# PLEKHH2, Pleckstrin homology domain-containing family H member 2 in Homo sapiens

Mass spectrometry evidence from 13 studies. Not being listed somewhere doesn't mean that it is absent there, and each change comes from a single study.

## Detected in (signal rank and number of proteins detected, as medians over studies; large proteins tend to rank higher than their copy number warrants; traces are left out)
* low-grade serous ovarian carcinoma cell lines [#1500 of 5500 (1 study)]
* MDA-MB-468 cells [#3200 of 11000 (1 study)]
* SW1990 cells [#4100 of 7000 (1 study)]
* A549 cells (Homo sapiens with Simian adenovirus Y25 with Severe acute respiratory syndrome coronavirus 2) [#4000 of 6400 (1 study)]
* AsPC-1 cells [#4500 of 6700 (1 study)]
* HEK293 cells [#5700 of 8100 (1 study)]

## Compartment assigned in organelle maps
* centrosome [HEK293 cells]

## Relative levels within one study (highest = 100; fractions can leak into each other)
* MDA-MB-157 cells 100, MCF7 cells 98, CAL-51 cells 96, HCC1143 cells 64, down to BT-20 cells 46

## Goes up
* hypoxia (1% O2, 1 week) vs normoxia (21% O2), in human HEK293 wild-type cells: 1.7-fold (n=3)
* IFN-γ (48 h) vs no IFN-γ, both with negative control siRNA, in human NCI-H1944 lung adenocarcinoma cells: 1.4-fold (n=3)

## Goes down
* RMC-7977 (168 h) vs DMSO, in human PANC-1 pancreatic cancer cells: 1.7-fold (n=3)
* TBXT-inhibiting DARPin D4 vs control DARPin E3_5, both with non-targeting sgRNA, in human UM-Chor1 chordoma cells expressing Cas9: 3.8-fold (n=3)
* TBXT-inhibiting DARPin D4 vs control DARPin E3_5, both with IGFBP3 knockout, in human UM-Chor1 chordoma cells expressing Cas9: 4-fold (n=3)

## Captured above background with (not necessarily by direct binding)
* FLAG-SCRIB pull-down vs control pull-down, in anti-FLAG pull-downs from human HEK293T cells: 230-fold (n=9)
* PRICKLE2 miniTurboID vs miniTurboID alone, in streptavidin pull-downs of biotinylated proteins from human HEK293 T-REx cells expressing miniTurboID-V5: 3.2-fold (n=5)

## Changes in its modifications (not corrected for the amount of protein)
* S1458 phosphorylation (Q8IVE3): 10% serum (10 min) vs untreated, in human cardiac myocytes (HCM) in culture: 3.1-fold higher (n=4)
* S459 phosphorylation (Q8IVE3): 10% serum (10 min) vs untreated, in human cardiac myocytes (HCM) in culture: 2.7-fold higher (n=4)